Calponin-homology (CH) domain-containing protein (cpn-3) in Caenorhabditis elegans

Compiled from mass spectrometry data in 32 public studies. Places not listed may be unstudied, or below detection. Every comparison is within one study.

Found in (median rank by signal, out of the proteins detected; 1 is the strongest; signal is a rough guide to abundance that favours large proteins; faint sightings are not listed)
- dauer larva; rank 12 of 3100 (1 study)
- whole worm; rank 48 of 1400 (1 study)
- whole organism; rank 94 of 4100 (6 studies, 14 to 470)
- larva; rank 100 of 3300 (1 study)
- whole body; rank 100 of 3300 (8 studies, middle half 52 to 120)
- adult worm; rank 140 of 2100 (1 study)
- whole animal; rank 220 of 4700 (4 studies, 79 to 380)
- young adult; rank 240 of 3000 (4 studies, 150 to 670)
- L4 larva; rank 220 of 1700 (1 study)
- gonad; rank 500 of 2500 (1 study)
- germline; rank 330 of 720 (1 study)
- embryo; rank 600 of 1900 (1 study)
- intestine; rank 1300 of 2100 (1 study)

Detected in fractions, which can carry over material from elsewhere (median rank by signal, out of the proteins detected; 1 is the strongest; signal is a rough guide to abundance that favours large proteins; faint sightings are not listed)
- whole-animal lysate, soluble fraction; rank 38 of 4000 (1 study)
- larva, soluble fraction; rank 98 of 790 (1 study)
- whole-animal lysate, insoluble fraction; rank 210 of 2700 (1 study)
- whole animal, insoluble fraction; rank 410 of 3900 (1 study)
- whole animal, polysomes; rank 430 of 2900 (1 study)

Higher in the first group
- adult day 10 vs adult day 1 [single whole adult Caenorhabditis elegans worms]: 1.9x (n=10)
- adult day 5 vs adult day 1 [single whole adult Caenorhabditis elegans worms]: 2.6x (n=11)
- daf-2(e1370) vs wild type, both at day 15 of adulthood [whole adult C. elegans worms]: 1.6x (n=4)
- adult day 12 vs adult day 2, both control RNAi [whole adult Caenorhabditis elegans worms fed E. coli HT115]: 1.6x (n=5)

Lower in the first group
- L3 larvae (exiting dauer) vs dauer larvae [whole daf-2(e1370) mutant Caenorhabditis elegans larvae]: 3.6x (n=3)
- added Sip1 vs no added chaperone [insoluble fraction of lysate from non-synchronized hsp-17 deletion Caenorhabditis elegans heated at 37 °C]: 2.1x (n=4)
- day 15 vs day 1 of adulthood, wild type [whole adult C. elegans worms]: 2.4x (n=4)

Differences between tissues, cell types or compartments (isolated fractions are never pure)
- gonad vs intestine, single-worm tissue [Caenorhabditis elegans]: 5.4x higher (n=6)